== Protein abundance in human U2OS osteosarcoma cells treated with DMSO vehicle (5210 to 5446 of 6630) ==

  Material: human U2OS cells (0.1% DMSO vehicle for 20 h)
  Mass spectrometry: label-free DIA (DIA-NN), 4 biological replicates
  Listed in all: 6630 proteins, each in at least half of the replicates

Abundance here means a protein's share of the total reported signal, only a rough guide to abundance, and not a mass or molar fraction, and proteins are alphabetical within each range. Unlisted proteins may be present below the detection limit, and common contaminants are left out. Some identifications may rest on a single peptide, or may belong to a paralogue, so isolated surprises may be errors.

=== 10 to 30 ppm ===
  ACSF3
  ADGRG1
  AFG2B
  AKAP1
  AKAP17A
  ALMS1
  ANKRD52
  APBB1
  APBB2
  APOBEC3B
  ARFRP1
  ARMC6
  ASDURF
  ATAD2
  ATF7IP
  ATR
  B3GAT3
  B4GALT7
  BAG5
  BCAS3
  BCL7B
  BID
  BOD1
  BOD1L1
  BOLA1
  BRAF
  C16orf87
  CALCOCO2
  CAMK4
  CASP2
  CBX4
  CD320
  CDCA8
  CDK5
  CENPC
  CENPH
  CENPS
  CENPU
  CERS6
  CLDN1
  CLEC16A
  CNEP1R1
  COA4
  COQ3
  CPM
  CRACR2A
  CUTC
  DCBLD1
  DCUN1D3
  DDX31
  DDX55
  DGKA
  DHRS13
  DHX8
  DNAJB14
  DPY30
  DROSHA
  DSN1
  EDRF1
  EGR1
  EHMT2
  ELP6
  ERCC6
  ESF1
  EXD2
  EXTL3
  F13A1
  FADD
  FADS1
  FAIM
  FAM169A
  FAM171A1
  FCF1
  FCHO2
  FKRP
  FLCN
  FMNL3
  FNTB
  FOXB2
  G6PC3
  GCFC2
  GLI2
  GNG2
  GNL3L
  HEATR3
  HERPUD1
  HINT3
  HIRA
  HOOK2
  IKBKB
  INTS7
  ITGA4
  JMJD1C
  KAT8
  KCTD9
  KIDINS220
  KIFAP3
  KLHL11
  LAPTM4A
  LIMK2
  LPXN
  LRBA
  LRRC15
  LRRC4B
  MAEA
  MAFF
  MAGED4
  MAP4K2
  MCEE
  MCRS1
  MEAF6
  MED22
  MET
  METTL17
  MGAT1
  MGAT4B
  MIS12
  MON1B
  MPP1
  MT1X
  MTFR1L
  MTHFR
  NCOA2
  NDUFB8
  NFASC
  NKAPD1
  NLRX1
  NOM1
  NUFIP1
  OIP5
  PAPOLG
  PARP14
  PCCB
  PFKFB3
  PHF10
  PHRF1
  PIEZO1
  PJA1
  PJA2
  PLSCR1
  POGLUT1
  POLE2
  POMGNT2
  POTEF
  PPM1D
  PRKACB
  PRMT7
  PTGIS
  PTOV1
  PTPRF
  PTPRS
  PUS7L
  RAB2B
  RAD51C
  RAPGEF6
  RBM19
  RBM33
  RBMS3
  RCCD1
  RFX5
  RGS10
  RILPL1
  RLIG1
  RNASET2
  RND3
  RNF13
  RNF149
  RNF31
  RPAP1
  RTN1
  SAMD4A
  SAV1
  SEC11C
  SEC22A
  SELENON
  SEMA7A
  SENP1
  SERPINF1
  SESN2
  SHROOM2
  SLC15A4
  SLC17A5
  SLC25A20
  SLC2A3
  SLC38A10
  SLU7
  SMCR8
  SNX11
  SNX21
  SPTBN2
  SRGAP2
  STARD13
  STARD7
  STAT6
  STX10
  STX18
  STXBP4
  SUMO3
  SYNJ2
  TARS3
  TCF20
  TCF3
  THADA
  THAP11
  TIMP2
  TMEM14C
  TMEM237
  TMEM59
  TOP3A
  TOPBP1
  TRAFD1
  TRIM11
  TRIP4
  TRPS1
  TSC22D1
  TSPAN9
  TTI2
  UBE3C
  UQCC5
  USP1
  USP36
  VGLL4
  VMP1
  VWA5A
  WDFY3
  WDR7
  WDR74
  WIPF1
  WWP2
  XIAP
  YBX2
  ZBTB7A
  ZC3H12A
  ZCCHC3
  ZFYVE26
  ZMYM2
  ZNF592